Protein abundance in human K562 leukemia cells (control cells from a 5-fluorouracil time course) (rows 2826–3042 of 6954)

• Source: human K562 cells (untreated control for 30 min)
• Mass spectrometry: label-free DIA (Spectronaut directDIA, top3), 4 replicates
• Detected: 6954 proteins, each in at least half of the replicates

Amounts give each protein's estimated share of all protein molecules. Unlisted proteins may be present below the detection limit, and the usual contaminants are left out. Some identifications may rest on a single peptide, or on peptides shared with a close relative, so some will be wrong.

rank	gene	protein_name	share (ppm)
2826	POLR2A	DNA-directed RNA polymerase II subunit RPB1	35
2827	UHRF1	E3 ubiquitin-protein ligase UHRF1	35
2828	RBM15	RNA-binding protein 15	35
2829	RACGAP1	Rac GTPase-activating protein 1	35
2830	MAPRE2	Microtubule-associated protein RP/EB family member 2	35
2831	PRSS51	Serine protease-like protein 51	35
2832	RPS6KA1	Ribosomal protein S6 kinase alpha-1	35
2833	SYNRG	Synergin gamma	35
2834	ASF1A	Histone chaperone ASF1A	35
2835	ATPAF1	ATP synthase mitochondrial F1 complex assembly factor 1	35
2836	ARAP1	Arf-GAP with Rho-GAP domain, ANK repeat and PH domain-containing protein 1	35
2837	ARHGAP4	Rho GTPase-activating protein 4	35
2838	TAF1C	TATA box-binding protein-associated factor RNA polymerase I subunit C	35
2839	CREB1	Cyclic AMP-responsive element-binding protein 1	35
2840	ETFDH	Electron transfer flavoprotein-ubiquinone oxidoreductase, mitochondrial	34
2841	EMC8	ER membrane protein complex subunit 8	34
2842	ARMC6	Armadillo repeat-containing protein 6	34
2843	PAM16	Mitochondrial import inner membrane translocase subunit TIM16	34
2844	NUDT2	Bis(5'-nucleosyl)-tetraphosphatase [asymmetrical]	34
2845	NDRG2	Protein NDRG2	34
2846	TMEM179B	Transmembrane protein 179B	34
2847	REPS1	RalBP1-associated Eps domain-containing protein 1	34
2848	S100A6	Protein S100-A6	34
2849	ATP6V1G1	V-type proton ATPase subunit G 1	34
2850	USP11	Ubiquitin carboxyl-terminal hydrolase 11	34
2851	OTULIN	Ubiquitin thioesterase otulin	34
2852	SIL1	Nucleotide exchange factor SIL1	34
2853	MRPL15	Large ribosomal subunit protein uL15m	34
2854	BCL2L13	Bcl-2-like protein 13	34
2855	SCRN3	Secernin-3	34
2856	GATAD2B	Transcriptional repressor p66-beta	34
2857	CSNK1D	Casein kinase I isoform delta	34
2858	RCC1L	RCC1-like G exchanging factor-like protein	34
2859	NEMF	Ribosome quality control complex subunit NEMF	34
2860	USP8	Ubiquitin carboxyl-terminal hydrolase 8	34
2861	AFG2B	ATPase family gene 2 protein homolog B	34
2862	RNF2	E3 ubiquitin-protein ligase RING2	34
2863	CROCC	Rootletin	34
2864	TSPY8	Testis-specific Y-encoded protein 8	34
2865	LCMT1	Leucine carboxyl methyltransferase 1	34
2866	COG7	Conserved oligomeric Golgi complex subunit 7	34
2867	YDJC	Carbohydrate deacetylase	34
2868	METTL26	Methyltransferase-like 26	34
2869	MRPS21	Small ribosomal subunit protein bS21m	34
2870	SMARCC2	SWI/SNF complex subunit SMARCC2	34
2871	SMARCA1	SWI/SNF-related matrix-associated actin-dependent regulator of chromatin subfamily A member 1	34
2872	TRIM58	E3 ubiquitin-protein ligase TRIM58	34
2873	UAP1L1	UDP-N-acetylhexosamine pyrophosphorylase-like protein 1	34
2874	RENBP	N-acylglucosamine 2-epimerase	34
2875	UFSP2	Ufm1-specific protease 2	34
2876	YLPM1	YLP motif-containing protein 1	34
2877	ITSN1	Intersectin-1	34
2878	CYP2J2	Cytochrome P450 2J2	34
2879	PTGR2	Prostaglandin reductase 2	34
2880	SNAPIN	SNARE-associated protein Snapin	34
2881	NELFE	Negative elongation factor E	34
2882	SURF6	Surfeit locus protein 6	34
2883	VAC14	Protein VAC14 homolog	34
2884	AURKAIP1	Small ribosomal subunit protein mS38	34
2885	ATAD2	ATPase family AAA domain-containing protein 2	34
2886	UBE4B	Ubiquitin conjugation factor E4 B	34
2887	DR1	Protein Dr1	34
2888	AFDN	Afadin	34
2889	RER1	Protein RER1	34
2890	PDS5B	Sister chromatid cohesion protein PDS5 homolog B	33
2891	CHCHD4	Mitochondrial intermembrane space import and assembly protein 40	33
2892	SMPD4	Sphingomyelin phosphodiesterase 4	33
2893	MCMBP	Mini-chromosome maintenance complex-binding protein	33
2894	FTL	Ferritin light chain	33
2895	KNSTRN	Small kinetochore-associated protein	33
2896	TCAF1	TRPM8 channel-associated factor 1	33
2897	MRPL50	Large ribosomal subunit protein mL50	33
2898	COQ9	Ubiquinone biosynthesis protein COQ9, mitochondrial	33
2899	DHTKD1	2-oxoadipate dehydrogenase complex component E1	33
2900	RNASEH2B	Ribonuclease H2 subunit B	33
2901	NUP188	Nucleoporin NUP188	33
2902	PTPN2	Tyrosine-protein phosphatase non-receptor type 2	33
2903	UBE2Z	Ubiquitin-conjugating enzyme E2 Z	33
2904	SMARCAD1	SWI/SNF-related matrix-associated actin-dependent regulator of chromatin subfamily A containing DEAD/H box 1	33
2905	NLE1	Notchless protein homolog 1	33
2906	RAB22A	Ras-related protein Rab-22A	33
2907	PAPSS1	Bifunctional 3'-phosphoadenosine 5'-phosphosulfate synthase 1	33
2908	CELF1	CUGBP Elav-like family member 1	33
2909	CLCN7	H(+)/Cl(-) exchange transporter 7	33
2910	MAP1A	Microtubule-associated protein 1A	33
2911	MAP2K2	Dual specificity mitogen-activated protein kinase kinase 2	33
2912	GATD1	Glutamine amidotransferase-like class 1 domain-containing protein 1	33
2913	MAPK3	Mitogen-activated protein kinase 3	33
2914	CLCC1	Chloride channel CLIC-like protein 1	33
2915	SMG9	Nonsense-mediated mRNA decay factor SMG9	33
2916	GYG1	Glycogenin-1	33
2917	SCD	Stearoyl-CoA desaturase	33
2918	CHEK1	Serine/threonine-protein kinase Chk1	33
2919	RMDN3	Regulator of microtubule dynamics protein 3	33
2920	CCZ1B/CCZ1	Vacuolar fusion protein CCZ1 homolog B	33
2921	GAK	Cyclin-G-associated kinase	33
2922	NSUN4	5-cytosine rRNA methyltransferase NSUN4	33
2923	SELENOF	Selenoprotein F	33
2924	ACOT9	Acyl-coenzyme A thioesterase 9, mitochondrial	33
2925	KIDINS220	Kinase D-interacting substrate of 220 kDa	33
2926	SCOC	Short coiled-coil protein	33
2927	MRPL48	Large ribosomal subunit protein mL48	33
2928	PPT2	Lysosomal thioesterase PPT2	33
2929	JAGN1	Protein jagunal homolog 1	33
2930	AARSD1	Alanyl-tRNA editing protein Aarsd1	33
2931	POLB	DNA polymerase beta	33
2932	PLS1	Plastin-1	33
2933	MT-ND6	NADH-ubiquinone oxidoreductase chain 6	33
2934	S100A13	Protein S100-A13	33
2935	ARFGAP2	ADP-ribosylation factor GTPase-activating protein 2	33
2936	AGPAT5	1-acyl-sn-glycerol-3-phosphate acyltransferase epsilon	33
2937	KYNU	Kynureninase	33
2938	CHCHD1	Small ribosomal subunit protein mS37	33
2939	USP47	Ubiquitin carboxyl-terminal hydrolase 47	33
2940	ZC3H18	Zinc finger CCCH domain-containing protein 18	33
2941	NCK1	SH2/SH3 adapter protein NCK1	33
2942	DCTN6	Dynactin subunit 6	32
2943	ISCU	Iron-sulfur cluster assembly enzyme ISCU	32
2944	PPP1R14B	Protein phosphatase 1 regulatory subunit 14B	32
2945	AP2A2	AP-2 complex subunit alpha-2	32
2946	RCN1	Reticulocalbin-1	32
2947	COMMD2	COMM domain-containing protein 2	32
2948	DNAJC19	Mitochondrial import inner membrane translocase subunit TIM14	32
2949	GINS2	DNA replication complex GINS protein PSF2	32
2950	MAP7	Ensconsin	32
2951	PTGR3	Prostaglandin reductase 3	32
2952	CDC34	Ubiquitin-conjugating enzyme E2 R1	32
2953	HDAC6	Protein deacetylase HDAC6	32
2954	NAA40	N-alpha-acetyltransferase 40	32
2955	TBC1D5	TBC1 domain family member 5	32
2956	EFHD1	EF-hand domain-containing protein D1	32
2957	TLR3	Toll-like receptor 3	32
2958	LSG1	Large subunit GTPase 1 homolog	32
2959	UBE2O	(E3-independent) E2 ubiquitin-conjugating enzyme	32
2960	L2HGDH	L-2-hydroxyglutarate dehydrogenase, mitochondrial	32
2961	MRPL11	Large ribosomal subunit protein uL11m	32
2962	PPFIA1	Liprin-alpha-1	32
2963	NT5DC2	5'-nucleotidase domain-containing protein 2	32
2964	DHCR24	Delta(24)-sterol reductase	32
2965	ERGIC1	Endoplasmic reticulum-Golgi intermediate compartment protein 1	32
2966	DYSF	Dysferlin	32
2967	POLE	DNA polymerase epsilon catalytic subunit A	32
2968	BLOC1S1	Biogenesis of lysosome-related organelles complex 1 subunit 1	32
2969	MRPL38	Large ribosomal subunit protein mL38	32
2970	BROX	BRO1 domain-containing protein BROX	32
2971	MPST	3-mercaptopyruvate sulfurtransferase	32
2972	TOM1	Target of Myb1 membrane trafficking protein	32
2973	FCF1	rRNA-processing protein FCF1 homolog	32
2974	NDUFAF4	NADH dehydrogenase [ubiquinone] 1 alpha subcomplex assembly factor 4	32
2975	NUMB	Protein numb homolog	32
2976	GLE1	mRNA export factor GLE1	32
2977	TESC	Calcineurin B homologous protein 3	32
2978	RBM6	RNA-binding protein 6	32
2979	GSTM2	Glutathione S-transferase Mu 2	32
2980	ZFC3H1	Zinc finger C3H1 domain-containing protein	32
2981	OPLAH	5-oxoprolinase	32
2982	EZH2	Histone-lysine N-methyltransferase EZH2	32
2983	PHKB	Phosphorylase b kinase regulatory subunit beta	32
2984	ALG8	Dolichyl pyrophosphate Glc1Man9GlcNAc2 alpha-1,3-glucosyltransferase	32
2985	LAMTOR4	Ragulator complex protein LAMTOR4	32
2986	GBF1	Golgi-specific brefeldin A-resistance guanine nucleotide exchange factor 1	32
2987	CCNK	Cyclin-K	32
2988	GTF2H4	General transcription factor IIH subunit 4	32
2989	BAG5	BAG family molecular chaperone regulator 5	32
2990	ZC3H14	Zinc finger CCCH domain-containing protein 14	32
2991	MAGT1	Dolichyl-diphosphooligosaccharide--protein glycosyltransferase subunit MAGT1	32
2992	SIGMAR1	Sigma non-opioid intracellular receptor 1	32
2993	ATP5MJ	ATP synthase F(0) complex subunit j, mitochondrial	32
2994	DPYSL2	Dihydropyrimidinase-related protein 2	32
2995	RUFY1	RUN and FYVE domain-containing protein 1	32
2996	HOMER1	Homer protein homolog 1	32
2997	SIN3A	Paired amphipathic helix protein Sin3a	32
2998	UCK1	Uridine-cytidine kinase 1	32
2999	RRP8	Ribosomal RNA-processing protein 8	32
3000	RPP38	Ribonuclease P protein subunit p38	32
3001	WTAP	Pre-mRNA-splicing regulator WTAP	32
3002	MEPCE	7SK snRNA methylphosphate capping enzyme	32
3003	CDYL	Chromodomain Y-like protein	32
3004	GNG5	Guanine nucleotide-binding protein G(I)/G(S)/G(O) subunit gamma-5	31
3005	SPTLC2	Serine palmitoyltransferase 2	31
3006	ELOVL1	Very long chain fatty acid elongase 1	31
3007	MAP4K4	Mitogen-activated protein kinase kinase kinase kinase 4	31
3008	URB2	Unhealthy ribosome biogenesis protein 2 homolog	31
3009	FAM114A2	Protein FAM114A2	31
3010	C11orf68	UPF0696 protein C11orf68	31
3011	BAZ2A	Bromodomain adjacent to zinc finger domain protein 2A	31
3012	ITSN2	Intersectin-2	31
3013	SERPING1	Plasma protease C1 inhibitor	31
3014	ARFGEF2	Brefeldin A-inhibited guanine nucleotide-exchange protein 2	31
3015	MGAT2	Alpha-1,6-mannosyl-glycoprotein 2-beta-N-acetylglucosaminyltransferase	31
3016	GPHN	Gephyrin	31
3017	SDSL	Serine dehydratase-like	31
3018	BAG3	BAG family molecular chaperone regulator 3	31
3019	MPHOSPH6	M-phase phosphoprotein 6	31
3020	PTDSS2	Phosphatidylserine synthase 2	31
3021	CCDC22	Coiled-coil domain-containing protein 22	31
3022	PITRM1	Presequence protease, mitochondrial	31
3023	ACADSB	Short/branched chain specific acyl-CoA dehydrogenase, mitochondrial	31
3024	ALDH16A1	Aldehyde dehydrogenase family 16 member A1	31
3025	MAPK8	Mitogen-activated protein kinase 8	31
3026	PIEZO1	Piezo-type mechanosensitive ion channel component 1	31
3027	MAIP1	m-AAA protease-interacting protein 1, mitochondrial	31
3028	ATAD1	Outer mitochondrial transmembrane helix translocase	31
3029	WASH3P/WASH2P	Putative WAS protein family homolog 3	31
3030	NRBP1	Nuclear receptor-binding protein	31
3031	CHD8	Chromodomain-helicase-DNA-binding protein 8	31
3032	PPOX	Protoporphyrinogen oxidase	31
3033	EIF1AD	Probable RNA-binding protein EIF1AD	31
3034	PTDSS1	Phosphatidylserine synthase 1	31
3035	SLBP	Histone RNA hairpin-binding protein	31
3036	ALDH4A1	Delta-1-pyrroline-5-carboxylate dehydrogenase, mitochondrial	31
3037	DHRS1	Dehydrogenase/reductase SDR family member 1	31
3038	TOLLIP	Toll-interacting protein	31
3039	SLC27A2	Long-chain fatty acid transport protein 2	31
3040	EXOC1	Exocyst complex component 1	31
3041	LRRC57	Leucine-rich repeat-containing protein 57	31
3042	BTK	Tyrosine-protein kinase BTK	31